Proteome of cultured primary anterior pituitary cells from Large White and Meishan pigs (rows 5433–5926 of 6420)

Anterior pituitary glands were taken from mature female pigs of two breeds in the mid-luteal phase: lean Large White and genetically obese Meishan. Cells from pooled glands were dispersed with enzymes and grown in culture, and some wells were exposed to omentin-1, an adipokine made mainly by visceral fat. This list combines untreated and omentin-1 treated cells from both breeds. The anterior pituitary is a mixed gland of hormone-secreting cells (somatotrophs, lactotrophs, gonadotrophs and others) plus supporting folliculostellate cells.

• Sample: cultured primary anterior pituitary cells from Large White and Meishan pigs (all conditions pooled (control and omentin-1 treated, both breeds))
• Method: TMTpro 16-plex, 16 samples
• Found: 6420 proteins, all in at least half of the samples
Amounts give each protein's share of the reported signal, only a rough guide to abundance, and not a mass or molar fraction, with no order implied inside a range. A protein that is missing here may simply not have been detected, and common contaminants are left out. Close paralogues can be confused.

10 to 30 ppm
• A0A286ZNZ8 non-specific serine/threonine protein kinase
• A0A287ALB5 Calponin-homology (CH) domain-containing protein
• A0A287AMU3 Myosin-10
• A0A287ARH4 E3 ubiquitin-protein ligase RNF213
• A0A287AY31 Uncharacterized protein
• A0A287B245 SH2 domain containing 4A
• A0A287B9F4 N-acetylglucosaminyldiphosphodolichol N-acetylglucosaminyltransferase
• A0A5G2R996 KASH domain-containing protein
• A0A8W4FN14 Thyroid adenoma-associated protein
• A4GALT Lactosylceramide 4-alpha-galactosyltransferase
• ABCA1 ATP binding cassette subfamily A member 1
• ABCD1 ATP binding cassette subfamily D member 1
• ABHD17B Alpha/beta hydrolase domain-containing protein 17B
• ACBD5 Acyl-CoA-binding domain-containing protein 5
• ACP1 Low molecular weight phosphotyrosine protein phosphatase
• ACSS2 Propionate--CoA ligase
• ADAM15 ADAM metallopeptidase domain 15
• ADCY6 Adenylate cyclase type 6
• ADIPOR1 Adiponectin receptor 1
• AFAP1L2 Actin filament associated protein 1 like 2
• AFG1L AFG1 like ATPase
• AGFG2 Arf-GAP domain and FG repeat-containing protein 2 isoform X1
• AHR Aryl hydrocarbon receptor
• AKAP10 A-kinase anchor protein 10, mitochondrial
• AKAP8L A-kinase anchor protein 8-like isoform X1
• AKR1E2 1,5-anhydro-D-fructose reductase
• ALDH3A1 Aldehyde dehydrogenase
• ALDOB Fructose-bisphosphate aldolase
• ALG3 Dol-P-Man:Man(5)GlcNAc(2)-PP-Dol alpha-1,3-mannosyltransferase
• ALKBH6 AlkB homolog 6
• ANAPC5 Anaphase-promoting complex subunit 5
• ANAPC7 Anaphase promoting complex subunit 7
• ANKIB1 RBR-type E3 ubiquitin transferase
• ANKZF1 Ankyrin repeat and zinc finger peptidyl tRNA hydrolase 1
• AP5M1 AP-5 complex subunit mu-1
• APBA3 Amyloid beta protein binding family A member 3
• APBB2 Amyloid beta protein binding family B member 2
• ARFGEF3 ARFGEF family member 3
• ARFRP1 ADP-ribosylation factor-related protein 1
• ARHGAP10 Rho GTPase-activating protein 10
• ARHGAP36 Rho GTPase activating protein 36
• ARHGAP8 Rho GTPase activating protein 8
• ARHGEF11 Rho guanine nucleotide exchange factor 11
• ARHGEF16 Rho guanine nucleotide exchange factor 16
• ARHGEF18 Rho/Rac guanine nucleotide exchange factor 18
• ARHGEF28 Rho guanine nucleotide exchange factor 28
• ARIH1 RBR-type E3 ubiquitin transferase
• ASAP3 ArfGAP with SH3 domain, ankyrin repeat and PH domain 3
• ASCC1 Activating signal cointegrator 1 complex subunit 1
• ATAD2 ATPase family AAA domain containing 2
• ATAD2B ATPase family AAA domain containing 2B
• ATF7IP Activating transcription factor 7 interacting protein
• ATG2B Autophagy related 2B
• ATP23 Mitochondrial inner membrane protease ATP23
• ATP8B2 Phospholipid-transporting ATPase
• B3GNT7 Hexosyltransferase
• B4GALNT4 Beta-1,4-N-acetylgalactosaminyltransferase
• B4GALT6 Beta-1,4-galactosyltransferase
• B9D1 B9 domain-containing protein 1
• BABAM2 BRISC and BRCA1-A complex member 2
• BACE2 Beta-secretase 2 isoform A preproprotein
• BCL2L1 Bcl-2-like protein 1
• BCL7C BAF chromatin remodeling complex subunit BCL7C
• BHLHE40 Class E basic helix-loop-helix protein 40
• BLTP3B UHRF1 binding protein 1 like
• BPGM Phosphoglycerate mutase
• BPTF Bromodomain PHD finger transcription factor
• C1R complement subcomponent C1r
• C2CD2 C2 calcium dependent domain containing 2
• C2CD5 C2 calcium dependent domain containing 5
• C2H19orf53 Chromosome 2 C19orf53 homolog
• C5H12orf57 Protein C10
• CA4 Carbonic anhydrase 4
• CACFD1 Calcium channel flower domain containing 1
• CAPN15 Calpain 15
• CARD10 Caspase recruitment domain family member 10
• CARNMT1 Carnosine N-methyltransferase
• CASP10 Caspase 10
• CASTOR2 Cytosolic arginine sensor for mTORC1 subunit 2
• CBFB Core-binding factor subunit beta
• CCDC97 Coiled-coil domain containing 97
• CCNA2 Cyclin-A2
• CCNK Cyclin K
• CCNL2 Cyclin L2
• CCNY Cyclin Y
• CD274 CD274 molecule
• CD40 Tumor necrosis factor receptor superfamily member 5
• CD74 CD74 molecule
• CDC123 Cell division cycle protein 123 homolog
• CDC20 Cell division cycle protein 20 homolog
• CDC23 Cell division cycle 23
• CDK5RAP2 CDK5 regulatory subunit-associated protein 2
• CDK9 Cyclin-dependent kinase 9
• CENPE Centromere protein E
• CENPK Centromere protein K
• CEP43 Centrosomal protein 43
• CFAP298 Cilia and flagella associated protein 298
• CFH Sushi domain-containing protein
• CGGBP1 CGG triplet repeat-binding protein 1
• CHAF1A Chromatin assembly factor 1 subunit A
• CLCN3 Chloride channel protein
• CLIC5 Chloride intracellular channel protein
• CMTM4 CKLF like MARVEL transmembrane domain containing 4
• CNOT3 CCR4-NOT transcription complex subunit 3
• CNOT4 CCR4-NOT transcription complex subunit 4
• CNTFR Ciliary neurotrophic factor receptor subunit alpha
• COG6 Conserved oligomeric Golgi complex subunit 6
• COMMD2 COMM domain containing 2
• CRYBG2 Crystallin beta-gamma domain containing 2
• CSRP2 Cysteine and glycine rich protein 2
• CSTF2T Cleavage stimulation factor subunit 2 tau variant
• CTDNEP1 protein-serine/threonine phosphatase
• CTU1 Cytoplasmic tRNA 2-thiolation protein 1
• CXCL8 Interleukin-8
• CXXC1 CXXC-type zinc finger protein 1
• CYB5D2 Neuferricin
• CYLD Ubiquitin carboxyl-terminal hydrolase CYLD
• CYP1B1 Cytochrome P450 1B1
• DBR1 Debranching RNA lariats 1
• DCAF7 DDB1 and CUL4 associated factor 7
• DCTN6 Dynactin subunit 6
• DDHD2 DDHD domain containing 2
• DEF6 DEF6 guanine nucleotide exchange factor
• DGCR2 DiGeorge syndrome critical region gene 2
• DGUOK Deoxyguanosine kinase
• DHX37 RNA helicase
• DNAH8 Dynein axonemal heavy chain 8
• DNAJB9 DnaJ homolog subfamily B member 9
• DNAJC17 DnaJ heat shock protein family (Hsp40) member C17
• DNAJC24 DnaJ heat shock protein family (Hsp40) member C24
• DNLZ DNL-type zinc finger
• DNTTIP1 Deoxynucleotidyltransferase terminal-interacting protein 1
• DPF2 Double PHD fingers 2
• DPH2 2-(3-amino-3-carboxypropyl)histidine synthase subunit 2
• DPT Dermatopontin
• DPY19L4 Dpy-19 like 4
• DRAP1 DR1 associated protein 1
• DTD1 D-aminoacyl-tRNA deacylase
• EEF1AKMT4 EEF1A lysine methyltransferase 4
• EFNB2 Ephrin B2
• EHMT1 Euchromatic histone lysine methyltransferase 1
• EIPR1 EARP and GARP complex-interacting protein 1
• ELP5 Elongator complex protein 5
• ENSA Alpha-endosulfine
• EPG5 Ectopic P-granules 5 autophagy tethering factor
• EPN3 Epsin-3
• EPS8L1 EPS8 like 1
• ERCC1 ERCC excision repair 1, endonuclease non-catalytic subunit
• ERCC6L DNA excision repair protein ERCC-6-like isoform a
• ESRP2 Epithelial splicing regulatory protein 2
• EXOSC2 Exosome component 2
• EXTL2 Exostosin like glycosyltransferase 2
• FAM111A FAM111 trypsin like peptidase A
• FAM120B Family with sequence similarity 120B
• FAM168A Family with sequence similarity 168 member A
• FAM18B1 Golgi apparatus membrane protein TVP23 homolog
• FAM193A Family with sequence similarity 193 member A
• FAM32A Protein FAM32A
• FAM83D Family with sequence similarity 83 member D
• FBLL1 Fibrillarin like 1
• FBXL18 F-box and leucine rich repeat protein 18
• FBXO21 F-box only protein 21
• FBXO22 F-box only protein 22 isoform a
• FBXO4 F-box only protein 4
• FCSK Fucose kinase
• FES Tyrosine-protein kinase
• FGD5 FYVE, RhoGEF and PH domain containing 5
• FN3KRP protein-ribulosamine 3-kinase
• FOXO3 Forkhead box O3
• FTSJ1 Putative tRNA (cytidine(32)/guanosine(34)-2-O)-methyltransferase
• FYB2 FYN binding protein 2
• FZD5 Frizzled class receptor 5
• FZD6 Frizzled-6
• GABPB2 GA binding protein transcription factor subunit beta 2
• GAL3ST4 Galactose-3-O-sulfotransferase 4
• GALK2 Galactokinase 2
• GALT Galactose-1-phosphate uridylyltransferase
• GDAP1 Ganglioside-induced differentiation-associated protein 1
• GFOD2 Glucose-fructose oxidoreductase domain-containing protein 2
• GHDC GH3 domain containing
• GINS4 DNA replication complex GINS protein SLD5
• GIT2 GIT ArfGAP 2
• GK5 Putative glycerol kinase 5
• GLB1L Galactosidase beta 1 like
• GLT8D2 Glycosyltransferase 8 domain containing 2
• GMPPA Mannose-1-phosphate guanylyltransferase regulatory subunit alpha
• GMPR2 GMP reductase
• GNAZ G protein subunit alpha z
• GON7 EKC/KEOPS complex subunit GON7
• GPALPP1 GPALPP motifs-containing protein 1
• GPATCH8 G-patch domain containing 8
• GPCPD1 Glycerophosphocholine phosphodiesterase 1
• GPR180 G protein-coupled receptor 180
• GPRIN1 G protein regulated inducer of neurite outgrowth 1
• GPX6 Glutathione peroxidase
• GTF2E2 Transcription initiation factor IIE subunit beta
• GUCY1A2 guanylate cyclase
• H2AC21 Histone H2A
• H2BC26 Histone H2B
• HAUS5 HAUS augmin like complex subunit 5
• HDAC7 Histone deacetylase
• HERC1 HECT and RLD domain containing E3 ubiquitin protein ligase family member 1
• HINT3 Adenosine 5-monophosphoramidase HINT3
• HKDC1 hexokinase
• HMGN5 High mobility group nucleosome-binding domain-containing protein 5
• HOOK2 Hook microtubule tethering protein 2
• HSD11B1L Hydroxysteroid 11-beta-dehydrogenase 1-like protein
• HSD3B 3 beta-hydroxysteroid dehydrogenase/Delta 5-->4-isomerase
• HSF1 Heat shock factor protein 1
• IBTK Inhibitor of Bruton tyrosine kinase
• ICA1 Islet cell autoantigen 1
• ICMT Protein-S-isoprenylcysteine O-methyltransferase
• IL13RA1 Interleukin 13 receptor subunit alpha 1
• IL17RA Interleukin 17 receptor A
• INCENP Inner centromere protein
• ING5 Inhibitor of growth protein
• INHBB Inhibin beta B chain
• INTS13 Integrator complex subunit 13
• INTS8 Integrator complex subunit 8
• ITGA7 Integrin subunit alpha 7
• ITGB8 Integrin beta
• ITPK1 Inositol-tetrakisphosphate 1-kinase
• IVL Involucrin
• JAK2 Tyrosine-protein kinase JAK2
• JAM3 Junctional adhesion molecule 3
• JCAD Junctional cadherin 5 associated
• KATNAL1 Multifunctional fusion protein
• KCNAB2 Voltage-gated potassium channel subunit beta-1
• KCTD9 BTB/POZ domain-containing protein KCTD9
• KDF1 Keratinocyte differentiation factor 1
• KIN Kin17 DNA and RNA binding protein
• KPNA4 Importin subunit alpha
• KREMEN1 Kremen protein
• KRTCAP3 Keratinocyte-associated protein 3
• L1CAM L1 cell adhesion molecule
• LANCL3 LanC like 3
• LGI1 Leucine-rich glioma-inactivated protein 1
• LHB Lutropin subunit beta
• LIMCH1 LIM and calponin homology domains 1
• LIN52 Protein lin-52 homolog
• LIPE Hormone-sensitive lipase
• LOC100513601 Ig-like domain-containing protein
• LOC100517145 Complement C3
• LOC100525350 Polyprenol reductase
• LOC110258323 Protein S100
• LRIG3 Leucine rich repeats and immunoglobulin like domains 3
• LTBP3 Latent transforming growth factor beta binding protein 3
• LUC7L LUC7 like
• LUM Lumican
• LYPLA2 palmitoyl-protein hydrolase
• LYSMD3 LysM and putative peptidoglycan-binding domain-containing protein 3
• LYST Lysosomal trafficking regulator
• MAFK MAF bZIP transcription factor K
• MAP2K4 mitogen-activated protein kinase kinase
• MAP3K11 Mitogen-activated protein kinase kinase kinase
• MAP3K20 Mitogen-activated protein kinase kinase kinase 20
• MAP3K4 mitogen-activated protein kinase kinase kinase
• MAPK7 Mitogen-activated protein kinase
• MARCHF6 RING-type E3 ubiquitin transferase
• MARVELD2 MARVEL domain containing 2
• MAU2 MAU2 chromatid cohesion factor homolog
• MCAM Melanoma cell adhesion molecule
• MEAF6 Chromatin modification-related protein MEAF6
• MED14 Mediator of RNA polymerase II transcription subunit 14
• MED23 Mediator of RNA polymerase II transcription subunit 23
• MED6 Mediator of RNA polymerase II transcription subunit 6
• MEST Mesoderm specific transcript
• METTL13 Methyltransferase 13, eEF1A lysine and N-terminal methyltransferase
• MFSD5 Molybdate-anion transporter
• MGMT Methylated-DNA--protein-cysteine methyltransferase
• MICAL1 F-actin monooxygenase
• MICU3 Mitochondrial calcium uptake family member 3
• MINDY1 Ubiquitin carboxyl-terminal hydrolase
• MITD1 Microtubule interacting and trafficking domain containing 1
• MLLT11 Protein AF1q
• MNDA Myeloid cell nuclear differentiation antigen
• MOCS2 Molybdopterin synthase catalytic subunit
• MON1B Vacuolar fusion protein MON1 homolog
• MPO Myeloperoxidase
• MTRF1 Mitochondrial translation release factor 1
• MTRF1L Mitochondrial translation release factor 1 like
• MUC13 Mucin 13, cell surface associated
• MYLK Myosin light chain kinase, smooth muscle
• NAA40 N-alpha-acetyltransferase 40
• NAGK N-acetyl-D-glucosamine kinase
• NBEA Neurobeachin
• NBEAL2 Neurobeachin like 2
• NEFL Neurofilament light polypeptide
• NEO1 Neogenin 1
• NFATC2IP NFATC2-interacting protein
• NIP7 60S ribosome subunit biogenesis protein NIP7 homolog
• NMI N-myc and STAT interactor
• NOL10 Nucleolar protein 10
• NOL7 Nucleolar protein 7
• NSMCE2 E3 SUMO-protein ligase NSE2
• NTMT1 N-terminal Xaa-Pro-Lys N-methyltransferase 1
• NUBP2 NUBP iron-sulfur cluster assembly factor 2, cytosolic
• NUDT3 diphosphoinositol-polyphosphate diphosphatase
• NUP58 Nucleoporin 58
• OAF Out at first protein homolog
• ORC3 Origin recognition complex subunit 3
• OSBPL10 Oxysterol-binding protein
• OSBPL11 Oxysterol-binding protein
• OSBPL2 Oxysterol-binding protein
• OSGEP N(6)-L-threonylcarbamoyladenine synthase
• P15983 SLA class II histocompatibility antigen, DQ haplotype D beta chain
• PARP9 Poly(ADP-ribose) polymerase family member 9
• PCDH18 Protocadherin 18
• PCF11 PCF11 cleavage and polyadenylation factor subunit
• PCSK6 Proprotein convertase subtilisin/kexin type 6
• PDCL Phosducin like
• PEX1 Peroxisomal ATPase PEX1
• PHC2 Polyhomeotic homolog 2
• PHF23 PHD finger protein 23
• PHKA2 Phosphorylase b kinase regulatory subunit
• PHKB Phosphorylase b kinase regulatory subunit
• PIN1 Peptidyl-prolyl cis-trans isomerase
• PIP5K1A Phosphatidylinositol 4-phosphate 5-kinase type-1 alpha isoform X5
• PLEKHG1 Pleckstrin homology and RhoGEF domain containing G1
• PMVK Phosphomevalonate kinase
• PNISR PNN interacting serine and arginine rich protein
• PNPLA2 Adipose triglyceride lipase
• POLG2 DNA polymerase subunit gamma-2, mitochondrial
• POLR1G DNA-directed RNA polymerase I subunit RPA34 isoform 1
• POLR3A DNA-directed RNA polymerase subunit
• POLR3E DNA-directed RNA polymerase III subunit RPC5 isoform X1
• PPHLN1 Periphilin 1
• PPP1CC Serine/threonine-protein phosphatase
• PRELID1 PRELI domain containing 1
• PREX1 Phosphatidylinositol-3,4,5-trisphosphate dependent Rac exchange factor 1
• PRG4 Proteoglycan 4
• PRKAR2B Protein kinase cAMP-dependent type II regulatory subunit beta
• PRKCZ Protein kinase C
• PRKRIP1 PRKR interacting protein 1
• PRPF38A Pre-mRNA-splicing factor 38A
• PRSS22 Serine protease 22
• PSMB2 Proteasome subunit beta
• PSMC3IP Homologous-pairing protein 2 homolog
• PTPN2 Tyrosine-protein phosphatase non-receptor type
• PTPN9 Protein tyrosine phosphatase non-receptor type 9
• PUS7L Pseudouridine synthase 7 like
• PWP2 PWP2 small subunit processome component
• PXDC1 PX domain containing 1
• QPCT Glutaminyl-peptide cyclotransferase
• RAB11FIP5 Rab11 family-interacting protein 5
• RAB37 RAB37, member RAS onco family
• RAPGEF1 Rap guanine nucleotide exchange factor 1
• RASA4B Ras GTPase-activating protein 4B
• RASAL1 RAS protein activator like 1
• RB1 RB transcriptional corepressor 1
• RBM23 RNA binding motif protein 23
• RBM45 RNA binding motif protein 45
• RCL1 RNA terminal phosphate cyclase like 1
• REL REL proto-onco, NF-kB subunit
• RFC1 Replication factor C subunit 1
• RGS19 Regulator of G protein signaling 19
• RGS3 RGS domain-containing protein
• RICTOR RPTOR independent companion of MTOR complex 2
• RIPK2 Receptor-interacting serine/threonine-protein kinase 2
• RMC1 Regulator of MON1-CCZ1
• RNASEH1 Ribonuclease H1
• RNASEL 2-5A-dependent ribonuclease
• RNF113B Ring finger protein 113A
• RNF14 RBR-type E3 ubiquitin transferase
• RNF170 E3 ubiquitin-protein ligase RNF170
• RNF39 Ring finger protein 39
• RPA2 Replication factor A protein 2
• RPRD1A Regulation of nuclear pre-mRNA domain-containing protein
• RRP8 Ribosomal RNA-processing protein 8
• RSPRY1 Ring finger and SPRY domain containing 1
• RTN3 Reticulon
• RYR3 Ryanodine receptor 3
• SAMHD1 Deoxynucleoside triphosphate triphosphohydrolase SAMHD1
• SCLY Selenocysteine lyase
• SCO1 Synthesis of cytochrome C oxidase 1
• SEPTIN4 Septin-4
• SEPTIN6 Septin
• SERPINA3-2 Serpin domain-containing protein
• SERPINB10 Serpin B10
• SERPINB5 Serpin B5
• SERPINB7 Serpin B7
• SERPING1 Plasma protease C1 inhibitor
• SETD7 Histone-lysine N-methyltransferase SETD7
• SFRP1 Secreted frizzled-related protein 1
• SGK3 Serum/glucocorticoid regulated kinase family member 3
• SH3BP5L SH3 domain-binding protein 5
• SH3PXD2A SH3 and PX domain-containing protein 2A
• SH3RF1 E3 ubiquitin-protein ligase SH3RF1
• SH3YL1 SH3 domain-containing YSC84-like protein 1
• SIGIRR Single Ig and TIR domain containing
• SIX4 SIX homeobox 4
• SLAIN2 SLAIN motif family member 2
• SLC26A11 Solute carrier family 26 member 11
• SLC27A1 Long-chain-fatty-acid--CoA ligase
• SLC38A7 Sodium-coupled neutral amino acid transporter 7
• SLC39A7 Zinc transporter SLC39A7
• SLC6A6 Transporter
• SLC7A6OS Probable RNA polymerase II nuclear localization protein SLC7A6OS
• SLIT3 Slit guidance ligand 3
• SLX9 SLX9 ribosome biosis factor
• SMC5 Structural maintenance of chromosomes protein 5
• SMG6 Telomerase-binding protein EST1A
• SMN1 Tudor domain-containing protein
• SMOX Spermine oxidase
• SMPD1 Sphingomyelin phosphodiesterase
• SNIP1 Smad nuclear-interacting protein 1
• SNRNP27 U4/U6.U5 small nuclear ribonucleoprotein 27 kDa protein
• SNUPN Snurportin-1
• SNX15 Sorting nexin 15
• SNX33 Sorting nexin
• SRSF11 Serine and arginine rich splicing factor 11
• SRXN1 Sulfiredoxin
• ST3GAL6 Type 2 lactosamine alpha-2,3-sialyltransferase
• ST8SIA3 ST8 alpha-N-acetyl-neuraminide alpha-2,8-sialyltransferase 3
• STARD13 StAR related lipid transfer domain containing 13
• STEEP1 STING ER exit protein
• STK16 non-specific serine/threonine protein kinase
• STK4 Serine/threonine-protein kinase 4
• STX1B Syntaxin-1B
• STXBP5 Syntaxin binding protein 5
• SUZ12 SUZ12 polycomb repressive complex 2 subunit
• SYNJ1 phosphoinositide 5-phosphatase
• TAF10 Transcription initiation factor TFIID subunit 10
• TCTN2 Tectonic family member 2
• TEAD3 Transcriptional enhancer factor TEF-5
• TEP1 Telomerase associated protein 1
• TFCP2 Transcription factor CP2
• THOC3 THO complex 3
• THOC6 THO complex 6
• TM2D1 TM2 domain containing 1
• TMA7 Translation machinery-associated protein 7
• TMC4 Transmembrane channel-like protein
• TMEM11 Transmembrane protein 11
• TMEM115 Transmembrane protein 115
• TMEM128 Transmembrane protein 128
• TMEM167A Protein kish
• TMEM184B Transmembrane protein 184B
• TMEM238 Transmembrane protein 238
• TMEM260 Transmembrane protein 260
• TMEM94 Transmembrane protein 94
• TMTC4 dolichyl-phosphate-mannose--protein mannosyltransferase
• TNFRSF12A TNF receptor superfamily member 12A
• TNFSF12 TNF superfamily member 12
• TNPO2 Transportin 2
• TNR Tenascin R
• TNRC6B Trinucleotide repeat containing adaptor 6B
• TP53I3 Tumor protein p53 inducible protein 3
• TPRN Taperin
• TRAF6 TNF receptor-associated factor 6
• TRAF7 E3 ubiquitin-protein ligase TRAF7
• TRAPPC13 Trafficking protein particle complex subunit 13
• TRIM4 E3 ubiquitin-protein ligase TRIM4 isoform beta
• TRIM52 Ig-like domain-containing protein
• TRMT2A tRNA (uracil(54)-C(5))-methyltransferase
• TRMT61B tRNA (adenine(58)-N(1))-methyltransferase
• TSPAN33 Tetraspanin
• TUBGCP6 Tubulin gamma complex associated protein 6
• UBASH3B Ubiquitin associated and SH3 domain containing B
• UBE2G1 E2 ubiquitin-conjugating enzyme
• UBE2V2 Ubiquitin-conjugating enzyme E2 variant 2
• UBL7 Ubiquitin like 7
• UBR1 E3 ubiquitin-protein ligase
• UBR7 Ubiquitin protein ligase E3 component n-recognin 7
• UFC1 Ubiquitin-fold modifier-conjugating enzyme 1
• ULK1 Serine/threonine-protein kinase
• UPF2 UPF2 regulator of nonsense mediated mRNA decay
• UPK1B Uroplakin-1b
• UROD Uroporphyrinogen decarboxylase
• USP34 Ubiquitin specific peptidase 34
• USP4 Ubiquitin carboxyl-terminal hydrolase 4
• USP48 Ubiquitin carboxyl-terminal hydrolase 48
• UXT Ubiquitously expressed prefoldin like chaperone
• VPS52 Vacuolar protein sorting-associated protein 52 homolog
• WBP1L WW domain binding protein 1 like
• WDHD1 WD repeat and HMG-box DNA binding protein 1
• WWC3 WWC family member 3
• XIAP RING-type E3 ubiquitin transferase
• XPO4 Exportin-4
• XPO6 Exportin-6
• YIPF2 Protein YIPF
• YPEL5 Protein yippee-like
• ZBTB20 Zinc finger and BTB domain containing 20
• ZFAND2B AN1-type zinc finger protein 2B isoform X1
• ZFAND6 AN1-type zinc finger protein 6
• ZFP36L1 mRNA decay activator protein ZFP36
• ZFYVE21 Zinc finger FYVE domain-containing protein 21 isoform 2
• ZGPAT Zinc finger CCCH-type with G patch domain-containing protein
• ZNF148 Zinc finger protein 148
• ZNF451 Zinc finger protein 451
• ZNF574 Zinc finger protein 574
• ZSWIM8 Zinc finger SWIM-type containing 8
• ZZEF1 Zinc finger ZZ-type and EF-hand domain containing 1

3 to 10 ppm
• GPS2 G protein pathway suppressor 2
• STK11 Acetyl-CoA carboxylase kinase